# RHM1 – Trifunctional UDP-glucose 4,6-dehydratase/UDP-4-keto-6-deoxy-D-glucose 3,5-epimerase/UDP-4-keto-L-rhamnose-reductase RHM1 in Arabidopsis thaliana

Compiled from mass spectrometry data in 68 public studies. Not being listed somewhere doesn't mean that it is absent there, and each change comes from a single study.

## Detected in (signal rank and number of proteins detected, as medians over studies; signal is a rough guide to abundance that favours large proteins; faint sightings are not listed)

leaf epidermis; #230 of 3700 (1 study)
root; #340 of 5700 (6 studies, 87 to 1900)
leaf epidermis (Arabidopsis thaliana with Fusarium graminearum); #280 of 3600 (1 study)
rosette; #450 of 3100 (4 studies, 320 to 580)
cell suspension culture; #620 of 4800 (1 study)
whole plant; #870 of 4600 (5 studies, 180 to 2100)
seedling; #830 of 3800 (20 studies, middle half 340 to 1100)
leaf; #710 of 2500 (13 studies, middle half 660 to 790)
shoot; #1000 of 4400 (5 studies, 500 to 2100)
seed; #1400 of 7800 (1 study)
seedling (Arabidopsis thaliana with Actinacidiphila bryophytorum); #890 of 2400 (1 study)
seedling (Arabidopsis thaliana with Actinacidiphila cocklensis); #990 of 2400 (1 study)
mature pollen; #1400 of 3700 (1 study)
cultured cells; #1500 of 3500 (3 studies, 1300 to 1700)

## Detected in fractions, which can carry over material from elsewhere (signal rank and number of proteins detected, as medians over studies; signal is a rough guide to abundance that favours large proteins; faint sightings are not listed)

cotyledon, soluble fraction; #160 of 1800 (1 study)
inflorescence, nuclei-enriched extract; #330 of 3200 (1 study)
cell suspension culture, soluble fraction; #770 of 6000 (1 study)
hypocotyl, cytosol; #560 of 2900 (1 study)
cultured cells, clathrin-coated vesicles; #700 of 3400 (1 study)
seed, polysomes; #1300 of 6400 (1 study)
chloroplasts; #1000 of 3700 (1 study)
root, plasma membrane; #1300 of 4800 (1 study)
seed, monosomes; #1600 of 5900 (1 study)

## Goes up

rosette leaves of Arabidopsis thaliana Col-0 plants | combined high light and chilling stress (72 h) vs control conditions, in Col-0 | 4x (n=3)
rosette leaves of Arabidopsis thaliana spsa1 mutant plants | combined high light and chilling stress (72 h) vs control conditions, in spsa1 mutant | 3.8x (n=3)
rosette leaves of Arabidopsis thaliana pgm1 mutant plants | combined high light and chilling stress (72 h) vs control conditions, in pgm1 mutant | 4x (n=3)
leaves of 5-week-old Arabidopsis thaliana Col-0 plants | 8 h high light vs normal light | 3.4x (n=4)
leaves of five-week-old Arabidopsis thaliana plants | 24 h high light vs control light, wild type | 1.5x (n=3)
leaves of five-week-old Arabidopsis thaliana plants | 24 h high light vs control light, UPP amiRNA knockdown | 1.7x (n=3)
roots of Arabidopsis thaliana seedlings | G. diazotrophicus PAL5 volatiles (21 days) vs no volatiles | 1.8x (n=3)
seeds of Arabidopsis thaliana Col-0 | 48 h vs 26 h after imbibition | 3.1x (n=3)
seeds of Arabidopsis thaliana accession Col-0 | imbibed (48 h) vs after-ripened seeds, monosomal fraction | 3.4x (n=3)
seeds of Arabidopsis thaliana accession Col-0 | imbibed (48 h) vs freshly harvested seeds, polysomal fraction | 6.5x (n=3)
rof1 rof2 double mutant Arabidopsis thaliana seedlings vs wild-type Arabidopsis thaliana seedlings | rof1 rof2 double mutant vs wild type, both at 22 °C | 2.6x (n=3)
rof1 rof2 double mutant Arabidopsis thaliana seedlings vs wild-type Arabidopsis thaliana seedlings | rof1 rof2 double mutant vs wild type, both after heat acclimation at 37 °C | 1.8x (n=3)
6-day-old Arabidopsis thaliana Col-0 seedlings | lincomycin vs untreated, in Col-0 | 1.7x (n=3)
shoots of 14-day-old Arabidopsis thaliana seedlings grown on MS Gelzan plates | proUBQ10::sfGFP-MfnG (OMY-producing) vs wild type | 1.9x (n=3)
Arabidopsis thaliana Col-0 plants | nitrogen starvation vs control with nitrogen | 1.8x (n=4)
Arabidopsis thaliana plants | nitrogen starvation vs control with nitrogen, in atg5 knockout | 1.7x (n=4)
Arabidopsis thaliana plants | nitrogen starvation vs control with nitrogen, in atg7 knockout | 1.7x (n=4)
Arabidopsis thaliana plants | nitrogen starvation vs control with nitrogen, in atg8 nine-gene mutant | 1.6x (n=4)

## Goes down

rosette leaves of hydroponically grown Arabidopsis thaliana Col-0 plants | iron deficiency vs control | 2x (n=4)
rosette leaves of hydroponically grown Arabidopsis thaliana Col-0 plants | simultaneous copper and iron deficiency vs control | 2.2x (n=4)
seeds of Arabidopsis thaliana accession Cvi-0 vs seeds of Arabidopsis thaliana accession Col-0 | Cvi-0 vs Col-0, imbibed seeds, monosomal fraction | 8.5x (n=3)
seeds of Arabidopsis thaliana accession Cvi-0 vs seeds of Arabidopsis thaliana accession Col-0 | Cvi-0 vs Col-0, imbibed seeds, polysomal fraction | 4.7x (n=3)
whole seedlings of Arabidopsis thaliana Col-0 grown 3 days in the dark | 24 h white light vs 0 h (etiolated) | 1.6x (n=3)
whole seedlings of Arabidopsis thaliana Col-0 grown 3 days in the dark | 48 h white light vs 0 h (etiolated) | 1.8x (n=3)
whole seedlings of Arabidopsis thaliana Col-0 grown 3 days in the dark | 72 h white light vs 0 h (etiolated) | 1.7x (n=3)
whole seedlings of Arabidopsis thaliana Col-0 grown 3 days in the dark | 96 h white light vs 0 h (etiolated) | 1.7x (n=3)
15-day-old Arabidopsis thaliana Col-0 seedlings grown on MS agar with 1% sucrose | cycloheximide (24 h) vs no cycloheximide (24 h), wild type | 1.9x (n=5)
Arabidopsis thaliana Col-0 plants | carbon starvation vs control with carbon | 1.6x (n=4)
Arabidopsis thaliana plants | carbon starvation vs control with carbon, in atg7 knockout | 1.5x (n=4)

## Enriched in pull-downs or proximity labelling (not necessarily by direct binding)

streptavidin pull-downs of biotinylated proteins from 4-day-old Arabidopsis thaliana seedlings | PNET1-TurboID pull-down vs wild type | 2.3x (n=2)
anti-GFP pull-downs from three-week-old Arabidopsis thaliana plants | SWP73B-YFP pull-down vs YFP-only control | 2.9x (n=6)
anti-GFP pull-downs from three-week-old Arabidopsis thaliana plants | SWP73A-YFP pull-down vs YFP-only control | 3.2x (n=6)
streptavidin pull-downs from 7-day-old Arabidopsis thaliana seedlings expressing TurboID-Venus-ROP6 vs streptavidin pull-downs from 7-day-old Arabidopsis thaliana seedlings expressing TurboID-YFP | TurboID-ROP6 pull-down vs TurboID-YFP alone, both mock-treated | 6.2x (n=3)

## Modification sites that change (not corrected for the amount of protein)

K382 ubiquitination (K-ε-GG) (Q9SYM5): 10-day-old Arabidopsis thaliana seedlings | dexamethasone (10 µM, 6 h, VND7 induction) vs mock, in VND7-VP16-GR line | quantified only in VND7 mock (n=4)
K406 ubiquitination (K-ε-GG) (Q9SYM5): 10-day-old Arabidopsis thaliana seedlings | dexamethasone (10 µM, 6 h, VND7 induction) vs mock, in VND7-VP16-GR line | 3.2x lower (n=4)